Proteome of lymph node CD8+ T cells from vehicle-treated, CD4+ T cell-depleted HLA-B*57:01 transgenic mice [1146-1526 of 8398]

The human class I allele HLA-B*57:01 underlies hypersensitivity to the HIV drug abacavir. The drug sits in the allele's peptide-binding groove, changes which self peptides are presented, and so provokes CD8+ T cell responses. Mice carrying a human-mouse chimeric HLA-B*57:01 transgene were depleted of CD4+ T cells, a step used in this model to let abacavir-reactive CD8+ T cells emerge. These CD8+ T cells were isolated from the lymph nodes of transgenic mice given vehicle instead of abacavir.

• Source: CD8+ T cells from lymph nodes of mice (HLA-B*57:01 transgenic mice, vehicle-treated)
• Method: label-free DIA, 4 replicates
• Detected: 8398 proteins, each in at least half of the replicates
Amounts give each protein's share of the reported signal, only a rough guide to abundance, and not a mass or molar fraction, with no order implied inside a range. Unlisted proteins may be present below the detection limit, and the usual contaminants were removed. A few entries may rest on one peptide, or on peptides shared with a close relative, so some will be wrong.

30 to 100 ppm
gene name	protein name
Aarsd1	Alanyl-tRNA editing protein Aarsd1
Abce1	ATP-binding cassette sub-family E member 1
Abcf2	ATP-binding cassette sub-family F member 2
Acads	Short-chain specific acyl-CoA dehydrogenase, mitochondrial
Acly	ATP-citrate synthase
Acot2	Acyl-coenzyme A thioesterase 2, mitochondrial
Acot7	Cytosolic acyl coenzyme A thioester hydrolase
Actr1a	Alpha-centractin
Adh5	Alcohol dehydrogenase class-3
Adprs	ADP-ribosylhydrolase ARH3
Afg3l2	Mitochondrial inner membrane m-AAA protease component AFG3L2
Agk	Acylglycerol kinase, mitochondrial
Ago2	Protein argonaute-2
Ahsa1	Activator of 90 kDa heat shock protein ATPase homolog 1
Aimp2	Aminoacyl tRNA synthase complex-interacting multifunctional protein 2
Akap13	A-kinase anchor protein 13
Aldh2	Aldehyde dehydrogenase, mitochondrial
Aldh4a1	Delta-1-pyrroline-5-carboxylate dehydrogenase, mitochondrial
Alkbh8	tRNA (carboxymethyluridine(34)-5-O)-methyltransferase ALKBH8
Alyref2	Aly/REF export factor 2
Ap1s2	AP-1 complex subunit sigma-2
Ap3d1	AP-3 complex subunit delta-1
Arf5	ADP-ribosylation factor 5
Arglu1	Arginine and glutamate-rich protein 1
Arhgap30	Rho GTPase-activating protein 30
Arl1	ADP-ribosylation factor-like protein 1
Arl3	ADP-ribosylation factor-like protein 3
Atl3	Atlastin-3
Atp6v1a	V-type proton ATPase catalytic subunit A
Aup1	Lipid droplet-regulating VLDL assembly factor AUP1
Bacc1	BPTF-associated chromatin complex component 1
Bag1	BAG family molecular chaperone regulator 1
Baz1b	Tyrosine-protein kinase BAZ1B
Bcas2	Pre-mRNA-splicing factor SPF27
Bcl7b	B-cell CLL/lymphoma 7 protein family member B
Bles03	UPF0696 protein C11orf68 homolog
Bphl	Serine hydrolase BPHL
Btf3l4	Transcription factor BTF3 homolog 4
Bzw2	eIF5-mimic protein 1
Cab39	Calcium-binding protein 39
Capg	Macrophage-capping protein
Casp8	Caspase-8
Cbx5	Chromobox protein homolog 5
Cc2d1b	Coiled-coil and C2 domain-containing protein 1B
Ccdc86	Coiled-coil domain-containing protein 86
Ccr7	C-C chemokine receptor type 7
Cd2bp2	CD2 antigen cytoplasmic tail-binding protein 2
Cd48	CD48 antigen
Cd6	T-cell differentiation antigen CD6
Cdk5rap3	CDK5 regulatory subunit-associated protein 3
Cenpa	Histone H3-like centromeric protein A
Cep104	Centrosomal protein of 104 kDa
Cherp	Calcium homeostasis endoplasmic reticulum protein
Chmp4b	Charged multivesicular body protein 4b
Chtop	Chromatin target of PRMT1 protein
Clint1	Clathrin interactor 1
Cog2	Conserved oligomeric Golgi complex subunit 2
Cope	Coatomer subunit epsilon
Cops4	COP9 signalosome complex subunit 4
Cops5	COP9 signalosome complex subunit 5
Cops6	COP9 signalosome complex subunit 6
Cops8	COP9 signalosome complex subunit 8
Cpsf3	Cleavage and polyadenylation specificity factor subunit 3
Cpt2	Carnitine O-palmitoyltransferase 2, mitochondrial
Crip1	Cysteine-rich protein 1
Csnk1a1	Casein kinase I isoform alpha
Cst3	Cystatin-C
Cstf1	Cleavage stimulation factor subunit 1
Cstf2	Cleavage stimulation factor subunit 2
Cstf3	Cleavage stimulation factor subunit 3
Cul3	Cullin-3
Cuta	Protein CutA
Cybc1	Cytochrome b-245 chaperone 1
Cyth4	Cytohesin-4
Dad1	Dolichyl-diphosphooligosaccharide--protein glycosyltransferase subunit DAD1
Dbt	Lipoamide acyltransferase component of branched-chain alpha-keto acid dehydrogenase complex, mitochondrial
Dcaf1	DDB1- and CUL4-associated factor 1
Ddi2	Protein DDI1 homolog 2
Ddx27	Probable ATP-dependent RNA helicase DDX27
Ddx3x	ATP-dependent RNA helicase DDX3X
Ddx6	Probable ATP-dependent RNA helicase DDX6
Decr1	2,4-dienoyl-CoA reductase [(3E)-enoyl-CoA-producing], mitochondrial
Denr	Density-regulated protein
Derpc	Decreased expression in renal and prostate cancer protein
Dhrs7	Dehydrogenase/reductase SDR family member 7
Dis3	Exosome complex exonuclease RRP44
Dnajc3	DnaJ homolog subfamily C member 3
Dnajc7	DnaJ homolog subfamily C member 7
Dnajc9	DnaJ homolog subfamily C member 9
Dnmt1	DNA (cytosine-5)-methyltransferase 1
Dnpep	Aspartyl aminopeptidase
Dock8	Dedicator of cytokinesis protein 8
Dpp3	Dipeptidyl peptidase 3
Dpp4	Dipeptidyl peptidase 4
Dstn	Destrin
Dync1li1	Cytoplasmic dynein 1 light intermediate chain 1
Edc4	Enhancer of mRNA-decapping protein 4
Efhd2	EF-hand domain-containing protein D2
Ehd1	EH domain-containing protein 1
Eif1	Eukaryotic translation initiation factor 1
Eif1ax	Eukaryotic translation initiation factor 1A, X-chromosomal
Eif3k	Eukaryotic translation initiation factor 3 subunit K
Eif4b	Eukaryotic translation initiation factor 4B
Eif4g1	Eukaryotic translation initiation factor 4 gamma 1
Elob	Elongin-B
Emb	Embigin
Emg1	Ribosomal RNA small subunit methyltransferase NEP1
Ensa	Alpha-endosulfine
Epx	Eosinophil peroxidase
Erp29	Endoplasmic reticulum resident protein 29
Esyt2	Extended synaptotagmin-2
Exosc10	Exosome complex component 10
Exosc7	Exosome complex exonuclease RRP42
Exosc9	Exosome complex component RRP45
Fam136a	Protein FAM136A
Fam162a	Protein FAM162A
Fdxr	NADPH:adrenodoxin oxidoreductase, mitochondrial
Fkbp5	Peptidyl-prolyl cis-trans isomerase FKBP5
Fkbp8	Peptidyl-prolyl cis-trans isomerase FKBP8
Flii	Protein flightless-1 homolog
Flnb	Filamin-B
Fnbp1	Formin-binding protein 1
Fyb1	FYN-binding protein 1
Fyn	Tyrosine-protein kinase Fyn
Gbp2	Guanylate-binding protein 2
Gbp7	Guanylate-binding protein 7
Gdi1	Rab GDP dissociation inhibitor alpha
Git2	ARF GTPase-activating protein GIT2
Gk	Glycerol kinase
Glrx3	Glutaredoxin-3
Gmfb	Glia maturation factor beta
Gmppb	Mannose-1-phosphate guanylyltransferase catalytic subunit beta
Gmpr2	GMP reductase 2
Gna13	Guanine nucleotide-binding protein subunit alpha-13
Gng2	Guanine nucleotide-binding protein G(I)/G(S)/G(O) subunit gamma-2
Gnl3	Guanine nucleotide-binding protein-like 3
Gpd2	Glycerol-3-phosphate dehydrogenase, mitochondrial
Gps1	COP9 signalosome complex subunit 1
Grn	Progranulin
Gtf2i	General transcription factor II-I
Gtpbp1	GTP-binding protein 1
Guf1	Translation factor Guf1, mitochondrial
Hacd3	Very-long-chain (3R)-3-hydroxyacyl-CoA dehydratase 3
Hbb-b1	Hemoglobin subunit beta-1
Hdgfl2	Hepatoma-derived growth factor-related protein 2
Hexb	Beta-hexosaminidase subunit beta
Hibch	3-hydroxyisobutyryl-CoA hydrolase, mitochondrial
Hint2	Adenosine 5'-monophosphoramidase HINT2
Hmgcl	Hydroxymethylglutaryl-CoA lyase, mitochondrial
Hmox2	Heme oxygenase 2
Hpf1	Histone PARylation factor 1
Hsd17b12	Very-long-chain 3-oxoacyl-CoA reductase
Hsd17b4	Peroxisomal multifunctional enzyme type 2
Hsd17b8	(3R)-3-hydroxyacyl-CoA dehydrogenase
Iah1	Isoamyl acetate-hydrolyzing esterase 1 homolog
Iars2	Isoleucine--tRNA ligase, mitochondrial
Ifi35	Interferon-induced 35 kDa protein homolog
Ik	Protein Red
Ikzf3	Zinc finger protein Aiolos
Ilkap	Integrin-linked kinase-associated serine/threonine phosphatase 2C
Ipcef1	Interactor protein for cytohesin exchange factors 1
Isyna1	Inositol-3-phosphate synthase 1
Kif5b	Kinesin-1 heavy chain
Kin	DNA/RNA-binding protein KIN17
Kras	GTPase KRas
Krr1	KRR1 small subunit processome component homolog
Lamtor1	Ragulator complex protein LAMTOR1
Lamtor2	Ragulator complex protein LAMTOR2
Lap3	Cytosol aminopeptidase
Lman2	Vesicular integral-membrane protein VIP36
Lrrfip1	Leucine-rich repeat flightless-interacting protein 1
Madd	MAP kinase-activating death domain protein
Manf	Mesencephalic astrocyte-derived neurotrophic factor
Map4	Microtubule-associated protein 4
Mapk14	Mitogen-activated protein kinase 14
Mars1	Methionine--tRNA ligase, cytoplasmic
Mesd	LRP chaperone MESD
Mettl26	Methyltransferase-like 26
Mgat5	Alpha-1,6-mannosylglycoprotein 6-beta-N-acetylglucosaminyltransferase A
Mpst	3-mercaptopyruvate sulfurtransferase
Mrpl12	Large ribosomal subunit protein bL12m
Mrpl21	Large ribosomal subunit protein bL21m
Mrps22	Small ribosomal subunit protein mS22
Mrto4	mRNA turnover protein 4 homolog
mt-Nd2	NADH-ubiquinone oxidoreductase chain 2
mt-Nd3	NADH-ubiquinone oxidoreductase chain 3
Mtf2	Metal-response element-binding transcription factor 2
Mtnd4	NADH-ubiquinone oxidoreductase chain 4
Mtx1	Metaxin-1
Naga	Alpha-N-acetylgalactosaminidase
Nampt	Nicotinamide phosphoribosyltransferase
Nceh1	Neutral cholesterol ester hydrolase 1
Nck1	SH2/SH3 adapter protein Nck1
Ncoa3	Nuclear receptor coactivator 3
Ncoa5	Nuclear receptor coactivator 5
Ndufa10	NADH dehydrogenase [ubiquinone] 1 alpha subcomplex subunit 10, mitochondrial
Ndufa6	NADH dehydrogenase [ubiquinone] 1 alpha subcomplex subunit 6
Ndufb2	NADH dehydrogenase [ubiquinone] 1 beta subcomplex subunit 2, mitochondrial
Ndufb4	NADH dehydrogenase [ubiquinone] 1 beta subcomplex subunit 4
Ndufb9	NADH dehydrogenase [ubiquinone] 1 beta subcomplex subunit 9
Ndufs6	NADH dehydrogenase [ubiquinone] iron-sulfur protein 6, mitochondrial
Nedd8	Ubiquitin-like protein NEDD8
Nfyc	Nuclear transcription factor Y subunit gamma
Nifk	MKI67 FHA domain-interacting nucleolar phosphoprotein
Nit1	Deaminated glutathione amidase
Nit2	Omega-amidase NIT2
Nme3	Nucleoside diphosphate kinase 3
Nol6	Nucleolar protein 6
Npepps	Puromycin-sensitive aminopeptidase
Nrf1	Nuclear respiratory factor 1
Nsf	Vesicle-fusing ATPase
Nucb1	Nucleobindin-1
Nudt16l1	Tudor-interacting repair regulator protein
Nup133	Nuclear pore complex protein Nup133
Nup155	Nuclear pore complex protein Nup155
Nup58	Nucleoporin p58/p45
Nup85	Nuclear pore complex protein Nup85
Nup93	Nuclear pore complex protein Nup93
Oat	Ornithine aminotransferase, mitochondrial
Ociad1	OCIA domain-containing protein 1
Osgep	tRNA N6-adenosine threonylcarbamoyltransferase
Otulinl	Inactive ubiquitin thioesterase OTULINL
P4ha1	Prolyl 4-hydroxylase subunit alpha-1
Paf1	RNA polymerase II-associated factor 1 homolog
Parn	Poly(A)-specific ribonuclease PARN
Pcca	Propionyl-CoA carboxylase alpha chain, mitochondrial
Pcmt1	Protein-L-isoaspartate(D-aspartate) O-methyltransferase
Pcyt2	Ethanolamine-phosphate cytidylyltransferase
Pdcd11	Protein RRP5 homolog
Pdk3	[Pyruvate dehydrogenase (acetyl-transferring)] kinase isozyme 3, mitochondrial
Pds5b	Sister chromatid cohesion protein PDS5 homolog B
Pes1	Pescadillo homolog
Pfdn1	Prefoldin subunit 1
Pfkl	ATP-dependent 6-phosphofructokinase, liver type
Pgm1	Phosphoglucomutase-1
Pgrmc2	Membrane-associated progesterone receptor component 2
Phf5a	PHD finger-like domain-containing protein 5A
Pin1	Peptidyl-prolyl cis-trans isomerase NIMA-interacting 1
Pin4	Peptidyl-prolyl cis-trans isomerase NIMA-interacting 4
Pip4k2b	Phosphatidylinositol 5-phosphate 4-kinase type-2 beta
Pitrm1	Presequence protease, mitochondrial
Plaa	Phospholipase A-2-activating protein
Plpbp	Pyridoxal phosphate homeostasis protein
Plrg1	Pleiotropic regulator 1
Polr2b	DNA-directed RNA polymerase II subunit RPB2
Polr2c	DNA-directed RNA polymerase II subunit RPB3
Polr2i	DNA-directed RNA polymerase II subunit RPB9
Ppig	Peptidyl-prolyl cis-trans isomerase G
Ppme1	Protein phosphatase methylesterase 1
Ppp1r18	Phostensin
Ppp2r2a	Serine/threonine-protein phosphatase 2A 55 kDa regulatory subunit B alpha isoform
Ppp3cb	Serine/threonine-protein phosphatase 2B catalytic subunit beta isoform
Ppwd1	Peptidylprolyl isomerase domain and WD repeat-containing protein 1
Prex1	Phosphatidylinositol 3,4,5-trisphosphate-dependent Rac exchanger 1 protein
Prkcb	Protein kinase C beta type
Prkd2	Serine/threonine-protein kinase D2
Prmt5	Protein arginine N-methyltransferase 5
Prpf38a	Pre-mRNA-splicing factor 38A
Psmc3	26S proteasome regulatory subunit 6A
Psmd4	26S proteasome non-ATPase regulatory subunit 4
Psmd8	26S proteasome non-ATPase regulatory subunit 8
Psmd9	26S proteasome non-ATPase regulatory subunit 9
Psmf1	Proteasome inhibitor PI31 subunit
Psmg1	Proteasome assembly chaperone 1
Pstpip1	Proline-serine-threonine phosphatase-interacting protein 1
Ptpn2	Tyrosine-protein phosphatase non-receptor type 2
Pura	Transcriptional activator protein Pur-alpha
Pycr3	Pyrroline-5-carboxylate reductase 3
Q9D937	Uncharacterized protein C11orf98 homolog
Rab10	Ras-related protein Rab-10
Rab11b	Ras-related protein Rab-11B
Rabif	Guanine nucleotide exchange factor MSS4
Rad23a	UV excision repair protein RAD23 homolog A
Rae1	mRNA export factor
Rala	Ras-related protein Ral-A
Ranbp3	Ran-binding protein 3
Rasgrp2	RAS guanyl-releasing protein 2
Rbm22	Pre-mRNA-splicing factor RBM22
Rbmx	RNA-binding motif protein, X chromosome
Rcsd1	CapZ-interacting protein
Rdx	Radixin
Rela	Transcription factor p65
Rer1	Protein RER1
Rexo2	Oligoribonuclease, mitochondrial
Rfc3	Replication factor C subunit 3
Rnaseh2a	Ribonuclease H2 subunit A
Rpl37a	Large ribosomal subunit protein eL43
Rrp12	RRP12-like protein
Rrp9	U3 small nucleolar RNA-interacting protein 2
Rsu1	Ras suppressor protein 1
RtcA	RNA 3'-terminal phosphate cyclase
RTRAF	RNA transcription, translation and transport factor protein
Sacm1l	Phosphatidylinositol-3-phosphatase SAC1
Safb2	Scaffold attachment factor B2
Samm50	Sorting and assembly machinery component 50 homolog
Sbds	Ribosome maturation protein SBDS
Sdhc	Succinate dehydrogenase cytochrome b560 subunit, mitochondrial
Sec23b	Protein transport protein Sec23B
Sec61b	Protein transport protein Sec61 subunit beta
Sec61g	Protein transport protein Sec61 subunit gamma
Senp7	Sentrin-specific protease 7
Sf3b6	Splicing factor 3B subunit 6
Sigirr	Single Ig IL-1-related receptor
Skap1	Src kinase-associated phosphoprotein 1
Slirp	SRA stem-loop-interacting RNA-binding protein, mitochondrial
Slx9	Ribosome biogenesis protein SLX9 homolog
Smarca5	SWI/SNF-related matrix-associated actin-dependent regulator of chromatin subfamily A member 5
Smarcb1	SWI/SNF-related matrix-associated actin-dependent regulator of chromatin subfamily B member 1
Smarcd2	SWI/SNF-related matrix-associated actin-dependent regulator of chromatin subfamily D member 2
Smarce1	SWI/SNF-related matrix-associated actin-dependent regulator of chromatin subfamily E member 1
Sms	Spermine synthase
Snu13	NHP2-like protein 1
Snx1	Sorting nexin-1
Snx6	Sorting nexin-6
Snx9	Sorting nexin-9
Son	Protein SON
Spcs2	Signal peptidase complex subunit 2
Srpra	Signal recognition particle receptor subunit alpha
Srprb	Signal recognition particle receptor subunit beta
Srsf4	Serine/arginine-rich splicing factor 4
Srsf6	Serine/arginine-rich splicing factor 6
Srsf9	Serine/arginine-rich splicing factor 9
Ssr3	Translocon-associated protein subunit gamma
Stat4	Signal transducer and activator of transcription 4
Stat5b	Signal transducer and activator of transcription 5B
Sugt1	Protein SGT1 homolog
Surf6	Surfeit locus protein 6
Synj2bp	Synaptojanin-2-binding protein
Tars1	Threonine--tRNA ligase 1, cytoplasmic
Tbc1d10c	Carabin
Tbl1x	F-box-like/WD repeat-containing protein TBL1X
Tbl3	Transducin beta-like protein 3
Tdrp	Testis development-related protein
Thumpd3	tRNA (guanine(6)-N(2))-methyltransferase THUMP3
Thyn1	Thymocyte nuclear protein 1
Timm10	Mitochondrial import inner membrane translocase subunit Tim10
Timm13	Mitochondrial import inner membrane translocase subunit Tim13
Timm8b	Mitochondrial import inner membrane translocase subunit Tim8 B
Tm9sf2	Transmembrane 9 superfamily member 2
Tm9sf4	Transmembrane 9 superfamily member 4
Tmed10	Transmembrane emp24 domain-containing protein 10
Tmed4	Transmembrane emp24 domain-containing protein 4
Tmem109	Voltage-gated monoatomic cation channel TMEM109
Tmem43	Transmembrane protein 43
Tomm40	Mitochondrial import receptor subunit TOM40 homolog
Tpd52l2	Tumor protein D54
Tra2a	Transformer-2 protein homolog alpha
Tram1	Translocating chain-associated membrane protein 1
Trim56	E3 ubiquitin-protein ligase TRIM56
Trip12	E3 ubiquitin-protein ligase TRIP12
Trmt112	Multifunctional methyltransferase subunit TRM112-like protein
Tsr1	Pre-rRNA-processing protein TSR1 homolog
Ttc38	Tetratricopeptide repeat protein 38
Ttll12	Tubulin--tyrosine ligase-like protein 12
Txnrd1	Thioredoxin reductase 1, cytoplasmic
U2surp	U2 snRNP-associated SURP motif-containing protein
Ubac2	Ubiquitin-associated domain-containing protein 2
Ube2d2	Ubiquitin-conjugating enzyme E2 D2
Ube2h	Ubiquitin-conjugating enzyme E2 H
Ube2k	Ubiquitin-conjugating enzyme E2 K
Ube2z	Ubiquitin-conjugating enzyme E2 Z
Ublcp1	Ubiquitin-like domain-containing CTD phosphatase 1
Ufl1	E3 UFM1-protein ligase 1
Usp14	Ubiquitin carboxyl-terminal hydrolase 14
Vat1	Synaptic vesicle membrane protein VAT-1 homolog
Vkorc1	Vitamin K epoxide reductase complex subunit 1
Vps35	Vacuolar protein sorting-associated protein 35
Vps36	Vacuolar protein-sorting-associated protein 36
Vrk3	Serine/threonine-protein kinase VRK3
Was	Actin nucleation-promoting factor WAS
Wdr12	Ribosome biogenesis protein WDR12
Wdr43	WD repeat-containing protein 43
Wdr89	WD repeat-containing protein 89
Xpo7	Exportin-7
Yars1	Tyrosine--tRNA ligase, cytoplasmic
Yy1	Transcriptional repressor protein YY1
Zc3h18	Zinc finger CCCH domain-containing protein 18
Zmat2	Zinc finger matrin-type protein 2
Zmpste24	CAAX prenyl protease 1 homolog
Znf148	Zinc finger protein 148
Znf593	Zinc finger protein 593